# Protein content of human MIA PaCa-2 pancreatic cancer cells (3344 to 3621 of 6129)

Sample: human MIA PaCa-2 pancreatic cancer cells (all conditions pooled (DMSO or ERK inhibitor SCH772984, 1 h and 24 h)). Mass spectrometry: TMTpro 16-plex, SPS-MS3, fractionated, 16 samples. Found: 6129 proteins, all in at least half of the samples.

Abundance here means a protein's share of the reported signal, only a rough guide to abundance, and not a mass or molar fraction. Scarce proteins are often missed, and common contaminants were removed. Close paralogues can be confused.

| Rank | Gene name | Description | Amount (ppm) |
| --- | --- | --- | --- |
| 3344 | PACSIN3 | Protein kinase C and casein kinase substrate in neurons protein 3 | 30 |
| 3345 | CSNK1D | Casein kinase I isoform delta | 30 |
| 3346 | F2R | Proteinase-activated receptor 1 | 30 |
| 3347 | GALNS | N-acetylgalactosamine-6-sulfatase | 30 |
| 3348 | TTC28 | Tetratricopeptide repeat protein 28 | 30 |
| 3349 | HEATR5B | HEAT repeat-containing protein 5B | 30 |
| 3350 | TLK2 | Serine/threonine-protein kinase tousled-like 2 | 30 |
| 3351 | RAB34 | Ras-related protein Rab-34 | 30 |
| 3352 | THUMPD3 | tRNA (guanine(6)-N(2))-methyltransferase THUMP3 | 30 |
| 3353 | RINT1 | RAD50-interacting protein 1 | 30 |
| 3354 | SUN1 | SUN domain-containing protein 1 | 30 |
| 3355 | TRIM56 | E3 ubiquitin-protein ligase TRIM56 | 30 |
| 3356 | NFXL1 | NF-X1-type zinc finger protein NFXL1 | 30 |
| 3357 | ISCU | Iron-sulfur cluster assembly enzyme ISCU | 30 |
| 3358 | STEEP1 | STING ER exit protein | 30 |
| 3359 | KIF1C | Kinesin-like protein KIF1C | 30 |
| 3360 | ALG1 | Chitobiosyldiphosphodolichol beta-mannosyltransferase | 30 |
| 3361 | UBLCP1 | Ubiquitin-like domain-containing CTD phosphatase 1 | 30 |
| 3362 | CHM | Rab proteins geranylgeranyltransferase component A 1 | 30 |
| 3363 | TRIM24 | Transcription intermediary factor 1-alpha | 30 |
| 3364 | UBR3 | E3 ubiquitin-protein ligase UBR3 | 30 |
| 3365 | C5orf22 | UPF0489 protein C5orf22 | 30 |
| 3366 | MORF4L1 | Mortality factor 4-like protein 1 | 30 |
| 3367 | XPNPEP3 | Xaa-Pro aminopeptidase 3 | 30 |
| 3368 | NR2F6 | Nuclear receptor subfamily 2 group F member 6 | 30 |
| 3369 | OGFOD2 | 2-oxoglutarate and iron-dependent oxygenase domain-containing protein 2 | 30 |
| 3370 | MAP7D3 | MAP7 domain-containing protein 3 | 30 |
| 3371 | ARL4C | ADP-ribosylation factor-like protein 4C | 30 |
| 3372 | SACS | Sacsin | 30 |
| 3373 | ZMAT2 | Zinc finger matrin-type protein 2 | 30 |
| 3374 | ZNF787 | Zinc finger protein 787 | 30 |
| 3375 | NDE1 | Nuclear distribution protein nudE homolog 1 | 29 |
| 3376 | DLG1 | Disks large homolog 1 | 29 |
| 3377 | ARL6IP4 | ADP-ribosylation factor-like protein 6-interacting protein 4 | 29 |
| 3378 | PDCD2 | Programmed cell death protein 2 | 29 |
| 3379 | RUFY2 | RUN and FYVE domain-containing protein 2 | 29 |
| 3380 | SEPTIN6 | Septin-6 | 29 |
| 3381 | BCAS3 | BCAS3 microtubule associated cell migration factor | 29 |
| 3382 | NCDN | Neurochondrin | 29 |
| 3383 | HACD2 | Very-long-chain (3R)-3-hydroxyacyl-CoA dehydratase 2 | 29 |
| 3384 | MTG1 | Mitochondrial ribosome-associated GTPase 1 | 29 |
| 3385 | NMI | N-myc-interactor | 29 |
| 3386 | GOLGA1 | Golgin subfamily A member 1 | 29 |
| 3387 | MKRN2 | E3 ubiquitin-protein ligase makorin-2 | 29 |
| 3388 | ERCC1 | DNA excision repair protein ERCC-1 | 29 |
| 3389 | MUC16 | Mucin-16 | 29 |
| 3390 | PRC1 | Protein regulator of cytokinesis 1 | 29 |
| 3391 | CYP27C1 | Cytochrome P450 27C1 | 29 |
| 3392 | LLGL1 | Lethal(2) giant larvae protein homolog 1 | 29 |
| 3393 | MRPL22 | Large ribosomal subunit protein uL22m | 29 |
| 3394 | CTDSPL2 | CTD small phosphatase-like protein 2 | 29 |
| 3395 | EMC3 | ER membrane protein complex subunit 3 | 29 |
| 3396 | GTF2H4 | General transcription factor IIH subunit 4 | 29 |
| 3397 | PRPS1 | Ribose-phosphate pyrophosphokinase 1 | 29 |
| 3398 | DLGAP4 | Disks large-associated protein 4 | 29 |
| 3399 | VPS11 | Vacuolar protein sorting-associated protein 11 homolog | 29 |
| 3400 | GLMN | Glomulin | 29 |
| 3401 | MAP3K4 | Mitogen-activated protein kinase kinase kinase 4 | 29 |
| 3402 | TRMT61A | tRNA (adenine(58)-N(1))-methyltransferase catalytic subunit TRMT61A | 29 |
| 3403 | ABHD12 | Lysophosphatidylserine lipase ABHD12 | 29 |
| 3404 | SIRT5 | NAD-dependent protein deacylase sirtuin-5, mitochondrial | 29 |
| 3405 | ENOSF1 | Mitochondrial enolase superfamily member 1 | 29 |
| 3406 | CACUL1 | CDK2-associated and cullin domain-containing protein 1 | 29 |
| 3407 | BUB1 | Mitotic checkpoint serine/threonine-protein kinase BUB1 | 29 |
| 3408 | PNISR | Arginine/serine-rich protein PNISR | 29 |
| 3409 | CAMSAP1 | Calmodulin-regulated spectrin-associated protein 1 | 29 |
| 3410 | HIKESHI | Protein Hikeshi | 29 |
| 3411 | PHKA1 | Phosphorylase b kinase regulatory subunit alpha, skeletal muscle isoform | 29 |
| 3412 | GPAA1 | GPI-anchor transamidase component GPAA1 | 29 |
| 3413 | NARS2 | Asparaginyl-tRNA synthetase | 29 |
| 3414 | DSCC1 | Sister chromatid cohesion protein DCC1 | 29 |
| 3415 | LMAN2L | VIP36-like protein | 28 |
| 3416 | INTS10 | Integrator complex subunit 10 | 28 |
| 3417 | NGLY1 | Peptide-N(4)-(N-acetyl-beta-glucosaminyl)asparagine amidase | 28 |
| 3418 | STMN3 | Stathmin-3 | 28 |
| 3419 | BAG5 | BAG family molecular chaperone regulator 5 | 28 |
| 3420 | TBP/TBPL2 | TATA-box-binding protein | 28 |
| 3421 | RHOC | Rho-related GTP-binding protein RhoC | 28 |
| 3422 | C12orf57 | Protein C10 | 28 |
| 3423 | SSU72 | RNA polymerase II subunit A C-terminal domain phosphatase SSU72 | 28 |
| 3424 | DNAJC19 | Mitochondrial import inner membrane translocase subunit TIM14 | 28 |
| 3425 | KHDC4 | KH homology domain-containing protein 4 | 28 |
| 3426 | ARFGEF1 | Brefeldin A-inhibited guanine nucleotide-exchange protein 1 | 28 |
| 3427 | METTL16 | RNA N(6)-adenosine-methyltransferase METTL16 | 28 |
| 3428 | NBEA | Neurobeachin | 28 |
| 3429 | APOO | MICOS complex subunit MIC26 | 28 |
| 3430 | WDR62 | WD repeat-containing protein 62 | 28 |
| 3431 | CTSZ | Cathepsin Z | 28 |
| 3432 | DUSP12 | Dual specificity protein phosphatase 12 | 28 |
| 3433 | CUSTOS | Protein CUSTOS | 28 |
| 3434 | GCNT3 | Beta-1,3-galactosyl-O-glycosyl-glycoprotein beta-1,6-N-acetylglucosaminyltransferase 3 | 28 |
| 3435 | GLYR1 | Cytokine-like nuclear factor N-PAC | 28 |
| 3436 | AAMDC | Mth938 domain-containing protein | 28 |
| 3437 | DOCK1 | Dedicator of cytokinesis protein 1 | 28 |
| 3438 | HLTF | Helicase-like transcription factor | 28 |
| 3439 | P3H4 | Endoplasmic reticulum protein SC65 | 28 |
| 3440 | LTV1 | Protein LTV1 homolog | 28 |
| 3441 | VPS8 | Vacuolar protein sorting-associated protein 8 homolog | 28 |
| 3442 | CDK5RAP1 | Mitochondrial tRNA methylthiotransferase CDK5RAP1 | 28 |
| 3443 | MGST3 | Glutathione S-transferase 3, mitochondrial | 28 |
| 3444 | TOR4A | Torsin-4A | 28 |
| 3445 | CD276 | CD276 antigen | 28 |
| 3446 | KIDINS220 | Kinase D-interacting substrate of 220 kDa | 28 |
| 3447 | CCNT1 | Cyclin-T1 | 28 |
| 3448 | TOR1A | Torsin-1A | 28 |
| 3449 | FNDC3B | Fibronectin type III domain-containing protein 3B | 28 |
| 3450 | INTS4 | Integrator complex subunit 4 | 28 |
| 3451 | LYN | Tyrosine-protein kinase Lyn | 28 |
| 3452 | HAUS7 | HAUS augmin-like complex subunit 7 | 28 |
| 3453 | WDR91 | WD repeat-containing protein 91 | 28 |
| 3454 | FNTA | Protein farnesyltransferase/geranylgeranyltransferase type-1 subunit alpha | 28 |
| 3455 | CDK4 | Cyclin-dependent kinase 4 | 28 |
| 3456 | CHCHD6 | MICOS complex subunit MIC25 | 28 |
| 3457 | FNDC3A | Fibronectin type-III domain-containing protein 3A | 28 |
| 3458 | GOLM1 | Golgi membrane protein 1 | 28 |
| 3459 | GRK2 | Beta-adrenergic receptor kinase 1 | 28 |
| 3460 | RIC8A | Chaperone Ric-8A | 28 |
| 3461 | FAIM | Fas apoptotic inhibitory molecule 1 | 28 |
| 3462 | LAMTOR5 | Ragulator complex protein LAMTOR5 | 28 |
| 3463 | RPP38 | Ribonuclease P protein subunit p38 | 28 |
| 3464 | THG1L | Probable tRNA(His) guanylyltransferase | 27 |
| 3465 | POLR3A | DNA-directed RNA polymerase III subunit RPC1 | 27 |
| 3466 | RAVER2 | Ribonucleoprotein PTB-binding 2 | 27 |
| 3467 | COG5 | Conserved oligomeric Golgi complex subunit 5 | 27 |
| 3468 | FARS2 | Phenylalanine--tRNA ligase, mitochondrial | 27 |
| 3469 | NSL1 | Kinetochore-associated protein NSL1 homolog | 27 |
| 3470 | DHX40 | Probable ATP-dependent RNA helicase DHX40 | 27 |
| 3471 | UQCRH/UQCRHL | Cytochrome b-c1 complex subunit 6, mitochondrial | 27 |
| 3472 | ARK2N | Protein ARK2N | 27 |
| 3473 | TTI1 | TELO2-interacting protein 1 homolog | 27 |
| 3474 | MB21D2 | Nucleotidyltransferase MB21D2 | 27 |
| 3475 | SETD1A | Histone-lysine N-methyltransferase SETD1A | 27 |
| 3476 | PDF | Peptide deformylase, mitochondrial | 27 |
| 3477 | DCAKD | Dephospho-CoA kinase domain-containing protein | 27 |
| 3478 | CDCA2 | Cell division cycle-associated protein 2 | 27 |
| 3479 | ZCCHC7 | Zinc finger CCHC domain-containing protein 7 | 27 |
| 3480 | RSRC2 | Arginine/serine-rich coiled-coil protein 2 | 27 |
| 3481 | MRPL35 | Large ribosomal subunit protein bL35m | 27 |
| 3482 | KRAS | GTPase KRas | 27 |
| 3483 | SEC11A | Signal peptidase complex catalytic subunit SEC11A | 27 |
| 3484 | PYGO2 | Pygopus homolog 2 | 27 |
| 3485 | RAB6B | Ras-related protein Rab-6B | 27 |
| 3486 | PPHLN1 | Periphilin-1 | 27 |
| 3487 | TJAP1 | Tight junction-associated protein 1 | 27 |
| 3488 | ACSS2 | Acetyl-coenzyme A synthetase, cytoplasmic | 27 |
| 3489 | KTI12 | Protein KTI12 homolog | 27 |
| 3490 | ANGEL2 | Protein angel homolog 2 | 27 |
| 3491 | MRPS31 | Small ribosomal subunit protein mS31 | 27 |
| 3492 | WRN | Bifunctional 3'-5' exonuclease/ATP-dependent helicase WRN | 27 |
| 3493 | STEAP3 | Metalloreductase STEAP3 | 27 |
| 3494 | ATP6AP1 | V-type proton ATPase subunit S1 | 27 |
| 3495 | ELP5 | Elongator complex protein 5 | 27 |
| 3496 | VIRMA | Protein virilizer homolog | 27 |
| 3497 | CENPE | Centromere-associated protein E | 27 |
| 3498 | MTO1 | 5-taurinomethyluridine-[tRNA] synthase subunit MTO1, mitochondrial | 27 |
| 3499 | RPF1 | Ribosome production factor 1 | 27 |
| 3500 | MGAT4B | Alpha-1,3-mannosyl-glycoprotein 4-beta-N-acetylglucosaminyltransferase B | 27 |
| 3501 | CREBBP | CREB-binding protein | 27 |
| 3502 | APOL2 | Apolipoprotein L2 | 27 |
| 3503 | CDYL | Chromodomain Y-like protein | 27 |
| 3504 | ELMOD2 | ELMO domain-containing protein 2 | 27 |
| 3505 | EMSY | BRCA2-interacting transcriptional repressor EMSY | 27 |
| 3506 | RPAP1 | RNA polymerase II-associated protein 1 | 27 |
| 3507 | MFN1 | Mitofusin-1 | 27 |
| 3508 | MAN1B1 | Endoplasmic reticulum mannosyl-oligosaccharide 1,2-alpha-mannosidase | 26 |
| 3509 | ZFYVE1 | Zinc finger FYVE domain-containing protein 1 | 26 |
| 3510 | ECT2 | Protein ECT2 | 26 |
| 3511 | LOXL2 | Lysyl oxidase homolog 2 | 26 |
| 3512 | RANBP10 | Ran-binding protein 10 | 26 |
| 3513 | CD47 | Leukocyte surface antigen CD47 | 26 |
| 3514 | TASOR2 | Protein TASOR 2 | 26 |
| 3515 | ATP6V0C | V-type proton ATPase 16 kDa proteolipid subunit c | 26 |
| 3516 | CRELD2 | Protein disulfide isomerase CRELD2 | 26 |
| 3517 | HABP4 | Intracellular hyaluronan-binding protein 4 | 26 |
| 3518 | GNS | N-acetylglucosamine-6-sulfatase | 26 |
| 3519 | ATP2C1 | Calcium-transporting ATPase type 2C member 1 | 26 |
| 3520 | N4BP1 | NEDD4-binding protein 1 | 26 |
| 3521 | LEMD3 | Inner nuclear membrane protein Man1 | 26 |
| 3522 | TIMM9 | Mitochondrial import inner membrane translocase subunit Tim9 | 26 |
| 3523 | RNGTT | mRNA-capping enzyme | 26 |
| 3524 | RDH14 | Retinol dehydrogenase 14 | 26 |
| 3525 | CEP97 | Centrosomal protein of 97 kDa | 26 |
| 3526 | C17orf75 | Protein Njmu-R1 | 26 |
| 3527 | CCDC137 | Coiled-coil domain-containing protein 137 | 26 |
| 3528 | TMED5 | Transmembrane emp24 domain-containing protein 5 | 26 |
| 3529 | NUDT3 | Diphosphoinositol polyphosphate phosphohydrolase 1 | 26 |
| 3530 | CDK9 | Cyclin-dependent kinase 9 | 26 |
| 3531 | RIOX2 | Ribosomal oxygenase 2 | 26 |
| 3532 | HSDL1 | Inactive hydroxysteroid dehydrogenase-like protein 1 | 26 |
| 3533 | TRAPPC11 | Trafficking protein particle complex subunit 11 | 26 |
| 3534 | TRMT2A | tRNA (uracil-5-)-methyltransferase homolog A | 26 |
| 3535 | NAA38 | N-alpha-acetyltransferase 38, NatC auxiliary subunit | 26 |
| 3536 | SUN2 | SUN domain-containing protein 2 | 26 |
| 3537 | ARID4A | AT-rich interactive domain-containing protein 4A | 26 |
| 3538 | SNF8 | Vacuolar-sorting protein SNF8 | 26 |
| 3539 | VPS37B | Vacuolar protein sorting-associated protein 37B | 26 |
| 3540 | SURF4 | Surfeit locus protein 4 | 26 |
| 3541 | PMS2 | Mismatch repair endonuclease PMS2 | 26 |
| 3542 | AIFM2 | Ferroptosis suppressor protein 1 | 26 |
| 3543 | GSTM1 | Glutathione S-transferase Mu 1 | 26 |
| 3544 | SH3PXD2B | SH3 and PX domain-containing protein 2B | 26 |
| 3545 | ATP6V0A1 | V-type proton ATPase 116 kDa subunit a 1 | 26 |
| 3546 | MMAB | Corrinoid adenosyltransferase MMAB | 26 |
| 3547 | AKAP17A | A-kinase anchor protein 17A | 26 |
| 3548 | WASL | Actin nucleation-promoting factor WASL | 26 |
| 3549 | MRPL42 | Large ribosomal subunit protein mL42 | 26 |
| 3550 | LYRM7 | Complex III assembly factor LYRM7 | 26 |
| 3551 | UBE2Q1 | Ubiquitin-conjugating enzyme E2 Q1 | 26 |
| 3552 | SYNE1 | Nesprin-1 | 26 |
| 3553 | CDR2L | Cerebellar degeneration-related protein 2-like | 26 |
| 3554 | TPP1 | Tripeptidyl-peptidase 1 | 26 |
| 3555 | XRCC4 | DNA repair protein XRCC4 | 26 |
| 3556 | TIMELESS | Protein timeless homolog | 26 |
| 3557 | ZNF280C | Zinc finger protein 280C | 26 |
| 3558 | CASP3 | Caspase-3 | 26 |
| 3559 | ERVK3-1 | Endogenous retrovirus group K3 member 1 | 25 |
| 3560 | MELTF | Melanotransferrin | 25 |
| 3561 | HDAC4 | Histone deacetylase 4 | 25 |
| 3562 | BRK1 | Protein BRICK1 | 25 |
| 3563 | C8orf33 | UPF0488 protein C8orf33 | 25 |
| 3564 | MAP4K4 | Mitogen-activated protein kinase kinase kinase kinase 4 | 25 |
| 3565 | SLC25A4 | ADP/ATP translocase 1 | 25 |
| 3566 | LUC7L | Putative RNA-binding protein Luc7-like 1 | 25 |
| 3567 | HARS2 | Histidine--tRNA ligase, mitochondrial | 25 |
| 3568 | NEDD4 | E3 ubiquitin-protein ligase NEDD4 | 25 |
| 3569 | PARVB | Beta-parvin | 25 |
| 3570 | RBBP9 | Serine hydrolase RBBP9 | 25 |
| 3571 | EXOSC5 | Exosome complex component RRP46 | 25 |
| 3572 | GGCX | Vitamin K-dependent gamma-carboxylase | 25 |
| 3573 | QPRT | Nicotinate-nucleotide pyrophosphorylase [carboxylating] | 25 |
| 3574 | TRMT61B | tRNA (adenine(58)-N(1))-methyltransferase, mitochondrial | 25 |
| 3575 | MAGT1 | Dolichyl-diphosphooligosaccharide--protein glycosyltransferase subunit MAGT1 | 25 |
| 3576 | PCDHA3 | Protocadherin alpha-3 | 25 |
| 3577 | TRIM26 | Tripartite motif-containing protein 26 | 25 |
| 3578 | DHRS11 | Dehydrogenase/reductase SDR family member 11 | 25 |
| 3579 | KIAA1143 | Uncharacterized protein KIAA1143 | 25 |
| 3580 | CLPTM1 | Putative lipid scramblase CLPTM1 | 25 |
| 3581 | ERCC3 | General transcription and DNA repair factor IIH helicase/translocase subunit XPB | 25 |
| 3582 | KIF3A | Kinesin-like protein KIF3A | 25 |
| 3583 | POLG | DNA polymerase subunit gamma-1 | 25 |
| 3584 | ARID2 | AT-rich interactive domain-containing protein 2 | 25 |
| 3585 | ARMC8 | Armadillo repeat-containing protein 8 | 25 |
| 3586 | SDC4 | Syndecan-4 | 25 |
| 3587 | TSC22D4 | TSC22 domain family protein 4 | 25 |
| 3588 | EPM2AIP1 | EPM2A-interacting protein 1 | 25 |
| 3589 | PALM | Paralemmin-1 | 25 |
| 3590 | VPS36 | Vacuolar protein-sorting-associated protein 36 | 25 |
| 3591 | PRIM1 | DNA primase small subunit | 25 |
| 3592 | MTARC2 | Mitochondrial amidoxime reducing component 2 | 25 |
| 3593 | RALGAPB | Ral GTPase-activating protein subunit beta | 25 |
| 3594 | NAA40 | N-alpha-acetyltransferase 40 | 25 |
| 3595 | SUOX | Sulfite oxidase, mitochondrial | 25 |
| 3596 | PEX5 | Peroxisomal targeting signal 1 receptor | 25 |
| 3597 | FSAF1 | 40S small subunit processome assembly factor 1 | 25 |
| 3598 | DDHD2 | Triacylglycerol hydrolase DDHD2 | 25 |
| 3599 | PNPLA2 | Patatin-like phospholipase domain-containing protein 2 | 25 |
| 3600 | DMXL1 | DmX-like protein 1 | 25 |
| 3601 | COA7 | Cytochrome c oxidase assembly factor 7 | 25 |
| 3602 | LANCL2 | LanC-like protein 2 | 25 |
| 3603 | UBE2V2 | Ubiquitin-conjugating enzyme E2 variant 2 | 25 |
| 3604 | NPTN | Neuroplastin | 25 |
| 3605 | DPH2 | 2-(3-amino-3-carboxypropyl)histidine synthase subunit 2 | 25 |
| 3606 | EMC2 | ER membrane protein complex subunit 2 | 25 |
| 3607 | TMEM131 | Transmembrane protein 131 | 25 |
| 3608 | PPP2R5A | Serine/threonine-protein phosphatase 2A 56 kDa regulatory subunit alpha isoform | 25 |
| 3609 | BRD2 | Bromodomain-containing protein 2 | 25 |
| 3610 | OBSL1 | Obscurin-like protein 1 | 25 |
| 3611 | ANKRD39 | Ankyrin repeat domain-containing protein 39 | 25 |
| 3612 | UNK | RING finger protein unkempt homolog | 25 |
| 3613 | DCUN1D5 | DCN1-like protein 5 | 25 |
| 3614 | FOXRED1 | FAD-dependent oxidoreductase domain-containing protein 1 | 25 |
| 3615 | CCS | Copper chaperone for superoxide dismutase | 25 |
| 3616 | GUK1 | Guanylate kinase | 25 |
| 3617 | CEP131 | Centrosomal protein of 131 kDa | 25 |
| 3618 | MINDY3 | Ubiquitin carboxyl-terminal hydrolase MINDY-3 | 25 |
| 3619 | ELOA | Elongin-A | 25 |
| 3620 | TIMM8A | Mitochondrial import inner membrane translocase subunit Tim8 A | 25 |
| 3621 | DNAJC5 | DnaJ homolog subfamily C member 5 | 25 |